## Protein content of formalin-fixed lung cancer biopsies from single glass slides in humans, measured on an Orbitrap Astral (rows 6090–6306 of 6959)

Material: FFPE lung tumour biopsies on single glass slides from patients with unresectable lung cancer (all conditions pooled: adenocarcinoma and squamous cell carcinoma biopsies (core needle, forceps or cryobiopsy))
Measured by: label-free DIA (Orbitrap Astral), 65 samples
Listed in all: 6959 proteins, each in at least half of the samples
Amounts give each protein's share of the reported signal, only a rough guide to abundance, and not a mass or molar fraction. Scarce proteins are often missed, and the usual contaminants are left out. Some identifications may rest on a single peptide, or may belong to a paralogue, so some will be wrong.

ADCK1 (AarF domain-containing protein kinase 1) [Q86TW2]	8.3 ppm
GAS2L1 (GAS2-like protein 1) [Q99501]	8.3 ppm
TRIAP1 (TP53-regulated inhibitor of apoptosis 1) [O43715]	8.3 ppm
SHROOM2 (Protein Shroom2) [Q13796]	8.2 ppm
NLRP2 (NACHT, LRR and PYD domains-containing protein 2) [Q9NX02]	8.2 ppm
IRAK1 (Interleukin-1 receptor-associated kinase 1) [P51617]	8.2 ppm
RELL1 (RELT-like protein 1) [Q8IUW5]	8.2 ppm
SETX (Probable helicase senataxin) [Q7Z333]	8.2 ppm
TRPV4 (Transient receptor potential cation channel subfamily V member 4) [Q9HBA0]	8.2 ppm
GDA (Guanine deaminase) [Q9Y2T3]	8.2 ppm
OGFOD3 (2-oxoglutarate and iron-dependent oxygenase domain-containing protein 3) [Q6PK18]	8.2 ppm
RNASEL (2-5A-dependent ribonuclease) [Q05823]	8.2 ppm
PAXBP1 (PAX3- and PAX7-binding protein 1) [Q9Y5B6]	8.2 ppm
EXT2 (Exostosin-2) [Q93063]	8.2 ppm
HPS3 (BLOC-2 complex member HPS3) [Q969F9]	8.2 ppm
MYOM1 (Myomesin-1) [P52179]	8.2 ppm
DDHD2 (Triacylglycerol hydrolase DDHD2) [O94830]	8.2 ppm
MSH3 (DNA mismatch repair protein Msh3) [P20585]	8.1 ppm
GTPBP10 (GTP-binding protein 10) [A4D1E9]	8.1 ppm
USP28 (Ubiquitin carboxyl-terminal hydrolase 28) [Q96RU2]	8.1 ppm
TSC22D3 (TSC22 domain family protein 3) [Q99576]	8.1 ppm
CRACR2B (EF-hand calcium-binding domain-containing protein 4A) [Q8N4Y2]	8.1 ppm
PRIM2 (DNA primase large subunit) [P49643]	8.1 ppm
VSIG4 (V-set and immunoglobulin domain-containing protein 4) [Q9Y279]	8.1 ppm
RASA2 (Ras GTPase-activating protein 2) [Q15283]	8.1 ppm
MT-ND4 (NADH-ubiquinone oxidoreductase chain 4) [P03905]	8.1 ppm
SCRN3 (Secernin-3) [Q0VDG4]	8.1 ppm
GIGYF1 (GRB10-interacting GYF protein 1) [O75420]	8.1 ppm
GDF10 (Growth/differentiation factor 10) [P55107]	8.1 ppm
RBPJ (Recombining binding protein suppressor of hairless) [Q06330]	8.1 ppm
ATAD2 (ATPase family AAA domain-containing protein 2) [Q6PL18]	8 ppm
ALKBH7 (Alpha-ketoglutarate-dependent dioxygenase alkB homolog 7, mitochondrial) [Q9BT30]	8 ppm
DECR2 (Peroxisomal 2,4-dienoyl-CoA reductase [(3E)-enoyl-CoA-producing]) [Q9NUI1]	8 ppm
TLR8 (Toll-like receptor 8) [Q9NR97]	8 ppm
FAM168A (Protein FAM168A) [Q92567]	8 ppm
VGLL4 (Transcription cofactor vestigial-like protein 4) [Q14135]	8 ppm
YBEY (Endoribonuclease YbeY) [P58557]	8 ppm
GDF15 (Growth/differentiation factor 15) [Q99988]	8 ppm
RAB2B (Ras-related protein Rab-2B) [Q8WUD1]	8 ppm
TDRKH (Tudor and KH domain-containing protein) [Q9Y2W6]	8 ppm
CKS1B (Cyclin-dependent kinases regulatory subunit 1) [P61024]	8 ppm
PBX2 (Pre-B-cell leukemia transcription factor 2) [P40425]	8 ppm
IFIT2 (Interferon-induced protein with tetratricopeptide repeats 2) [P09913]	8 ppm
LOX (Protein-lysine 6-oxidase) [P28300]	8 ppm
KIF13A (Kinesin-like protein KIF13A) [Q9H1H9]	8 ppm
EDIL3 (EGF-like repeat and discoidin I-like domain-containing protein 3) [O43854]	8 ppm
HABP4 (Intracellular hyaluronan-binding protein 4) [Q5JVS0]	8 ppm
NCOA3 (Nuclear receptor coactivator 3) [Q9Y6Q9]	8 ppm
FAM168B (Myelin-associated neurite-outgrowth inhibitor) [A1KXE4]	8 ppm
C7orf25 (UPF0415 protein C7orf25) [Q9BPX7]	7.9 ppm
PHACTR4 (Phosphatase and actin regulator 4) [Q8IZ21]	7.9 ppm
RHBDD2 (Rhomboid domain-containing protein 2) [Q6NTF9]	7.9 ppm
MED12 (Mediator of RNA polymerase II transcription subunit 12) [Q93074]	7.9 ppm
NSA2 (Ribosome biogenesis protein NSA2 homolog) [O95478]	7.9 ppm
PKD2 (Polycystin-2) [Q13563]	7.9 ppm
KIAA0319L (Dyslexia-associated protein KIAA0319-like protein) [Q8IZA0]	7.9 ppm
KDM2A (Lysine-specific demethylase 2A) [Q9Y2K7]	7.9 ppm
CCDC186 (Coiled-coil domain-containing protein 186) [Q7Z3E2]	7.9 ppm
CYP7B1 (Cytochrome P450 7B1) [O75881]	7.9 ppm
TRAPPC10 (Trafficking protein particle complex subunit 10) [P48553]	7.9 ppm
ARHGEF40 (Rho guanine nucleotide exchange factor 40) [Q8TER5]	7.9 ppm
ISG20L2 (Interferon-stimulated 20 kDa exonuclease-like 2) [Q9H9L3]	7.9 ppm
FCN2 (Ficolin-2) [Q15485]	7.9 ppm
ECSIT (Evolutionarily conserved signaling intermediate in Toll pathway, mitochondrial) [Q9BQ95]	7.8 ppm
NSMCE2 (E3 SUMO-protein ligase NSE2) [Q96MF7]	7.8 ppm
RAPGEF1 (Rap guanine nucleotide exchange factor 1) [Q13905]	7.8 ppm
FGD5 (FYVE, RhoGEF and PH domain-containing protein 5) [Q6ZNL6]	7.8 ppm
UBE2A (Ubiquitin-conjugating enzyme E2 A) [P49459]	7.8 ppm
CDC42BPA (Serine/threonine-protein kinase MRCK alpha) [Q5VT25]	7.8 ppm
ZGPAT (Zinc finger CCCH-type with G patch domain-containing protein) [Q8N5A5]	7.8 ppm
PRR15 (Proline-rich protein 15) [Q8IV56]	7.8 ppm
PEX1 (Peroxisomal ATPase PEX1) [O43933]	7.8 ppm
TTC33 (Tetratricopeptide repeat protein 33) [Q6PID6]	7.8 ppm
POLR3B (DNA-directed RNA polymerase III subunit RPC2) [Q9NW08]	7.8 ppm
GPC6 (Glypican-6) [Q9Y625]	7.8 ppm
PAM (Peptidyl-glycine alpha-amidating monooxygenase) [P19021]	7.8 ppm
GPT2 (Alanine aminotransferase 2) [Q8TD30]	7.8 ppm
LIX1L (LIX1-like protein) [Q8IVB5]	7.8 ppm
TCAF1 (TRPM8 channel-associated factor 1) [Q9Y4C2]	7.8 ppm
DGKQ (Diacylglycerol kinase theta) [P52824]	7.8 ppm
BRAP (BRCA1-associated protein) [Q7Z569]	7.8 ppm
BET1 (BET1 homolog) [O15155]	7.8 ppm
EPHA2 (Ephrin type-A receptor 2) [P29317]	7.8 ppm
DOCK5 (Dedicator of cytokinesis protein 5) [Q9H7D0]	7.8 ppm
C3orf38 (Uncharacterized protein C3orf38) [Q5JPI3]	7.8 ppm
VPS8 (Vacuolar protein sorting-associated protein 8 homolog) [Q8N3P4]	7.7 ppm
INPP5B (Type II inositol 1,4,5-trisphosphate 5-phosphatase) [P32019]	7.7 ppm
HBQ1 (Hemoglobin subunit theta-1) [P09105]	7.7 ppm
MACO1 (Macoilin) [Q8N5G2]	7.7 ppm
CAPN5 (Calpain-5) [O15484]	7.7 ppm
RNASE7 (Ribonuclease 7) [Q9H1E1]	7.7 ppm
METRN (Meteorin) [Q9UJH8]	7.7 ppm
SIPA1L3 (Signal-induced proliferation-associated 1-like protein 3) [O60292]	7.7 ppm
HELZ (Probable helicase with zinc finger domain) [P42694]	7.7 ppm
ELAPOR1 (Endosome/lysosome-associated apoptosis and autophagy regulator 1) [Q6UXG2]	7.7 ppm
ATXN1 (Ataxin-1) [P54253]	7.7 ppm
EPB41L5 (Band 4.1-like protein 5) [Q9HCM4]	7.7 ppm
UBE2H (Ubiquitin-conjugating enzyme E2 H) [P62256]	7.7 ppm
ABHD6 (Monoacylglycerol lipase ABHD6) [Q9BV23]	7.7 ppm
SAMD1 (Sterile alpha motif domain-containing protein 1) [Q6SPF0]	7.7 ppm
LSM1 (U6 snRNA-associated Sm-like protein LSm1) [O15116]	7.7 ppm
ERCC1 (DNA excision repair protein ERCC-1) [P07992]	7.7 ppm
ALOX12 (Polyunsaturated fatty acid lipoxygenase ALOX12) [P18054]	7.6 ppm
TMEM51 (Transmembrane protein 51) [Q9NW97]	7.6 ppm
CDC37L1 (Hsp90 co-chaperone Cdc37-like 1) [Q7L3B6]	7.6 ppm
NPL (N-acetylneuraminate lyase) [Q9BXD5]	7.6 ppm
KIRREL1 (Kin of IRRE-like protein 1) [Q96J84]	7.6 ppm
IPO13 (Importin-13) [O94829]	7.6 ppm
ADAM15 (Disintegrin and metalloproteinase domain-containing protein 15) [Q13444]	7.6 ppm
HACD2 (Very-long-chain (3R)-3-hydroxyacyl-CoA dehydratase 2) [Q6Y1H2]	7.6 ppm
FLT1 (Vascular endothelial growth factor receptor 1) [P17948]	7.6 ppm
LMTK2 (Serine/threonine-protein kinase LMTK2) [Q8IWU2]	7.6 ppm
TFB1M (Dimethyladenosine transferase 1, mitochondrial) [Q8WVM0]	7.6 ppm
HLA-DMA (HLA class II histocompatibility antigen, DM alpha chain) [P28067]	7.6 ppm
PRX (Periaxin) [Q9BXM0]	7.6 ppm
TLK1 (Serine/threonine-protein kinase tousled-like 1) [Q9UKI8]	7.6 ppm
GINS4 (DNA replication complex GINS protein SLD5) [Q9BRT9]	7.6 ppm
PLEKHA7 (Pleckstrin homology domain-containing family A member 7) [Q6IQ23]	7.5 ppm
ARMC9 (LisH domain-containing protein ARMC9) [Q7Z3E5]	7.5 ppm
PEX5 (Peroxisomal targeting signal 1 receptor) [P50542]	7.5 ppm
TRIO (Triple functional domain protein) [O75962]	7.5 ppm
CLEC16A (Protein CLEC16A) [Q2KHT3]	7.5 ppm
CIMAP1B (Ciliary microtubule associated protein 1B) [A8MYP8]	7.5 ppm
NCAM1 (Neural cell adhesion molecule 1) [P13591]	7.5 ppm
SYF2 (Pre-mRNA-splicing factor SYF2) [O95926]	7.5 ppm
ATRN (Attractin) [O75882]	7.5 ppm
WWP2 (NEDD4-like E3 ubiquitin-protein ligase WWP2) [O00308]	7.5 ppm
PDF (Peptide deformylase, mitochondrial) [Q9HBH1]	7.5 ppm
HDDC2 (5'-deoxynucleotidase HDDC2) [Q7Z4H3]	7.5 ppm
GRAMD1A (Protein Aster-A) [Q96CP6]	7.4 ppm
WDFY3 (WD repeat and FYVE domain-containing protein 3) [Q8IZQ1]	7.4 ppm
ANKRD27 (Ankyrin repeat domain-containing protein 27) [Q96NW4]	7.4 ppm
GPRC5B (G-protein coupled receptor family C group 5 member B) [Q9NZH0]	7.4 ppm
SMAD1 (Mothers against decapentaplegic homolog 1) [Q15797]	7.4 ppm
PEDS1 (Plasmanylethanolamine desaturase 1) [A5PLL7]	7.4 ppm
USP34 (Ubiquitin carboxyl-terminal hydrolase 34) [Q70CQ2]	7.4 ppm
RNASEH2B (Ribonuclease H2 subunit B) [Q5TBB1]	7.4 ppm
INHBE (Inhibin beta E chain) [P58166]	7.4 ppm
LRRC8C (Volume-regulated anion channel subunit LRRC8C) [Q8TDW0]	7.4 ppm
MTSS1 (Protein MTSS 1) [O43312]	7.4 ppm
C11orf16 (Uncharacterized protein C11orf16) [Q9NQ32]	7.4 ppm
SCAP (Sterol regulatory element-binding protein cleavage-activating protein) [Q12770]	7.3 ppm
SPECC1L (Cytospin-A) [Q69YQ0]	7.3 ppm
TSGA10 (Testis-specific gene 10 protein) [Q9BZW7]	7.3 ppm
KCTD18 (BTB/POZ domain-containing protein KCTD18) [Q6PI47]	7.3 ppm
SMPD2 (Sphingomyelin phosphodiesterase 2) [O60906]	7.3 ppm
MALSU1 (Mitochondrial assembly of ribosomal large subunit protein 1) [Q96EH3]	7.3 ppm
FGD6 (FYVE, RhoGEF and PH domain-containing protein 6) [Q6ZV73]	7.3 ppm
ZDHHC17 (Palmitoyltransferase ZDHHC17) [Q8IUH5]	7.3 ppm
PIGG (GPI ethanolamine phosphate transferase 2, catalytic subunit) [Q5H8A4]	7.3 ppm
AFTPH (Aftiphilin) [Q6ULP2]	7.3 ppm
EIF1B (Eukaryotic translation initiation factor 1b) [O60739]	7.3 ppm
YTHDC2 (3'-5' RNA helicase YTHDC2) [Q9H6S0]	7.3 ppm
RPAP1 (RNA polymerase II-associated protein 1) [Q9BWH6]	7.3 ppm
PUDP (Pseudouridine-5'-phosphatase) [Q08623]	7.3 ppm
ATG9A (Autophagy-related protein 9A) [Q7Z3C6]	7.2 ppm
CRNN (Cornulin) [Q9UBG3]	7.2 ppm
FMNL3 (Formin-like protein 3) [Q8IVF7]	7.2 ppm
SP110 (Sp110 nuclear body protein) [Q9HB58]	7.2 ppm
NOS3 (Nitric oxide synthase 3) [P29474]	7.2 ppm
FAM234A (Protein FAM234A) [Q9H0X4]	7.2 ppm
LTBP3 (Latent-transforming growth factor beta-binding protein 3) [Q9NS15]	7.2 ppm
FAM169A (Soluble lamin-associated protein of 75 kDa) [Q9Y6X4]	7.2 ppm
CHD8 (Chromodomain-helicase-DNA-binding protein 8) [Q9HCK8]	7.2 ppm
STON2 (Stonin-2) [Q8WXE9]	7.2 ppm
DUS1L (tRNA-dihydrouridine(16/17) synthase [NAD(P)(+)]-like) [Q6P1R4]	7.2 ppm
TBC1D1 (TBC1 domain family member 1) [Q86TI0]	7.2 ppm
HPSE2 (Inactive heparanase-2) [Q8WWQ2]	7.2 ppm
PRPF18 (Pre-mRNA-splicing factor 18) [Q99633]	7.2 ppm
MRPL42 (Large ribosomal subunit protein mL42) [Q9Y6G3]	7.1 ppm
SYNGR1 (Synaptogyrin-1) [O43759]	7.1 ppm
NDNF (Protein NDNF) [Q8TB73]	7.1 ppm
ANOS1 (Anosmin-1) [P23352]	7.1 ppm
HSPA12A (Heat shock 70 kDa protein 12A) [O43301]	7.1 ppm
IL37 (Interleukin-37) [Q9NZH6]	7.1 ppm
KATNB1 (Katanin p80 WD40 repeat-containing subunit B1) [Q9BVA0]	7.1 ppm
ATF2 (Cyclic AMP-dependent transcription factor ATF-2) [P15336]	7.1 ppm
ATN1 (Atrophin-1) [P54259]	7.1 ppm
DGCR8 (Microprocessor complex subunit DGCR8) [Q8WYQ5]	7.1 ppm
FCN3 (Ficolin-3) [O75636]	7.1 ppm
TRAPPC14 (Trafficking protein particle complex subunit 14) [Q8WVR3]	7.1 ppm
HACL1 (2-hydroxyacyl-CoA lyase 1) [Q9UJ83]	7.1 ppm
TOMM40L (Mitochondrial import receptor subunit TOM40B) [Q969M1]	7 ppm
SGTB (Small glutamine-rich tetratricopeptide repeat-containing protein beta) [Q96EQ0]	7 ppm
USP13 (Ubiquitin carboxyl-terminal hydrolase 13) [Q92995]	7 ppm
KIF4A (Chromosome-associated kinesin KIF4A) [O95239]	7 ppm
RIN1 (Ras and Rab interactor 1) [Q13671]	7 ppm
FADS2 (Acyl-CoA 6-desaturase) [O95864]	7 ppm
FGD3 (FYVE, RhoGEF and PH domain-containing protein 3) [Q5JSP0]	7 ppm
F11 (Coagulation factor XI) [P03951]	7 ppm
ZNF609 (Zinc finger protein 609) [O15014]	7 ppm
FAM184A (Protein FAM184A) [Q8NB25]	7 ppm
CDA (Cytidine deaminase) [P32320]	7 ppm
TRMT61B (tRNA (adenine(58)-N(1))-methyltransferase, mitochondrial) [Q9BVS5]	7 ppm
INTS9 (Integrator complex subunit 9) [Q9NV88]	7 ppm
CTIF (CBP80/20-dependent translation initiation factor) [O43310]	7 ppm
SLC7A8 (Large neutral amino acids transporter small subunit 2) [Q9UHI5]	7 ppm
LPGAT1 (Acyl-CoA:lysophosphatidylglycerol acyltransferase 1) [Q92604]	7 ppm
LILRB4 (Leukocyte immunoglobulin-like receptor subfamily B member 4) [Q8NHJ6]	6.9 ppm
SSBP4 (Single-stranded DNA-binding protein 4) [Q9BWG4]	6.9 ppm
KIF3B (Kinesin-like protein KIF3B) [O15066]	6.9 ppm
TAF6 (Transcription initiation factor TFIID subunit 6) [P49848]	6.9 ppm
PIEZO1 (Piezo-type mechanosensitive ion channel component 1) [Q92508]	6.9 ppm
PRAG1 (Inactive tyrosine-protein kinase PRAG1) [Q86YV5]	6.9 ppm
NLRC4 (NLR family CARD domain-containing protein 4) [Q9NPP4]	6.9 ppm
FAM8A1 (Protein FAM8A1) [Q9UBU6]	6.9 ppm
ZNF668 (Zinc finger protein 668) [Q96K58]	6.9 ppm
TRPT1 (tRNA 2'-phosphotransferase 1) [Q86TN4]	6.9 ppm
CD247 (T-cell surface glycoprotein CD3 zeta chain) [P20963]	6.9 ppm
SENP3 (Sentrin-specific protease 3) [Q9H4L4]	6.9 ppm
AKAP10 (A-kinase anchor protein 10, mitochondrial) [O43572]	6.9 ppm
NOM1 (Nucleolar MIF4G domain-containing protein 1) [Q5C9Z4]	6.9 ppm
ARVCF (Splicing regulator ARVCF) [O00192]	6.9 ppm
FBXO6 (F-box only protein 6) [Q9NRD1]	6.9 ppm
INPP4B (Inositol polyphosphate 4-phosphatase type II) [O15327]	6.8 ppm
RRP36 (Ribosomal RNA processing protein 36 homolog) [Q96EU6]	6.8 ppm
OGFRL1 (Opioid growth factor receptor-like protein 1) [Q5TC84]	6.8 ppm